## Translation initiation factor eIF2B subunit delta (Eif2b4), Rattus norvegicus

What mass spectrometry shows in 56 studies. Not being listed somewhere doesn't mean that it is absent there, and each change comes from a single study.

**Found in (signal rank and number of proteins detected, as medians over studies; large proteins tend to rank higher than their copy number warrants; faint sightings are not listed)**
- spermatids  no. 620 of 4200 (1 study)
- spermatocytes  no. 670 of 4300 (1 study)
- PC12 cells  no. 640 of 3600 (3 studies, 100 to 1800)
- primitive heart tube  no. 1300 of 7100 (1 study)
- heart primordium  no. 1300 of 7200 (1 study)
- Sertoli cells  no. 1100 of 4400 (1 study)
- cultured neuronal cells  no. 1600 of 6300 (1 study)
- INS-1 832/13 cells  no. 1200 of 3200 (1 study)
- thymus  no. 1400 of 3800 (1 study)
- INS-1E cells  no. 2400 of 10000 (1 study)
- INS-1 cells  no. 1700 of 5000 (1 study)
- cerebellum molecular layer  no. 1800 of 5100 (1 study)
- prostate  no. 1600 of 3900 (1 study)
- R28 cells  no. 1700 of 4200 (1 study)
- submandibular gland  no. 1800 of 4700 (1 study)
- astrocytes  no. 1700 of 3700 (1 study)
- cerebellar white matter  no. 2000 of 4900 (1 study)
- testis  no. 1900 of 4200 (2 studies, 1600 to 2100)
- cardiomyocytes  no. 1900 of 4000 (3 studies, 1700 to 2600)
- NR8383 cells  no. 1900 of 3700 (2 studies, 890 to 2800)
- cardiomyocyte-neuron co-culture  no. 1600 of 2500 (1 study)
- liver  no. 2000 of 4100 (5 studies, 1100 to 2800)
- neurointermediate lobe of pituitary  no. 2900 of 7400 (2 studies, 2400 to 3500)
- nucleus accumbens  no. 2700 of 5900 (2 studies, 2100 to 3200)
- cardiac fibroblasts  no. 1900 of 2800 (1 study)
- RCS cells  no. 2100 of 3400 (1 study)
- left ventricle  no. 2600 of 5400 (1 study)
- oligodendrocyte precursor cells  no. 2100 of 3400 (1 study)
- lateral septum  no. 2300 of 3800 (1 study)
- trigeminal ganglion  no. 2600 of 4800 (1 study)
- hippocampus  no. 3200 of 6800 (4 studies, 2600 to 4700)
- bone marrow mesenchymal stromal cells  no. 3300 of 7300 (1 study)
- right ventricle  no. 2900 of 5300 (1 study)
- heart left ventricle  no. 2500 of 3900 (1 study)
- heart  no. 3000 of 5500 (4 studies, 2400 to 3400)
- cortical neurons  no. 2700 of 4700 (1 study)
- left atrium  no. 3000 of 5600 (1 study)
- spinal cord  no. 3000 of 5500 (2 studies, 2300 to 3800)
- right atrium  no. 3200 of 5700 (1 study)
- kidney tubules  no. 3400 of 5900 (1 study)
- glomerulus  no. 3500 of 6200 (1 study)
- kidney  no. 3800 of 7300 (3 studies, 3100 to 4300)
- frontal cortex  no. 3700 of 6700 (1 study)
- brain  no. 3500 of 6100 (2 studies, 2000 to 5100)
- lung  no. 4100 of 7600 (2 studies, 3300 to 5000)

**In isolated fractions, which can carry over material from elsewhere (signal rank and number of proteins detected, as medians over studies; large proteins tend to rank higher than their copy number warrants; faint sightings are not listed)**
- INS-1E cells, cytoplasm  no. 1100 of 6800 (1 study)
- L6 myoblasts, membranes  no. 1500 of 6200 (1 study)

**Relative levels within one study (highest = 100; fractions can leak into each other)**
- testis 100, kidney 53, skeletal muscle 52, lung 46
- tumor cell spheroids 100, microvascular fragment spheroids 50, angiotumoroids 41
- fractions of INS-1E cells: cytoplasm 100, whole 30, membranes 19, nucleus 5

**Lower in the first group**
- angiotumoroid (tumor cells plus microvascular fragments) vs tumor cell spheroid [angiotumoroids of primary rat breast tumor cells co-cultured with adipose-derived microvascular fragments in low-attachment culture vs spheroids of primary rat breast tumor cells grown in low-attachment culture]: 2.5x (n=4)
- Torin1 vs untreated, wild type [rat RCS chondrosarcoma cells]: 1.6x (n=4)

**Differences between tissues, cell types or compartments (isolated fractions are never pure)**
- cytoplasm vs total lysate [Rattus norvegicus INS-1E cells]: 2.6x higher (n=3)
- membrane fraction vs total lysate [Rattus norvegicus INS-1E cells]: 1.9x lower (n=3)
- nucleus vs total lysate [Rattus norvegicus INS-1E cells]: 6.3x lower (n=3)
- testis vs kidney [Rattus norvegicus]: 1.9x higher (n=4)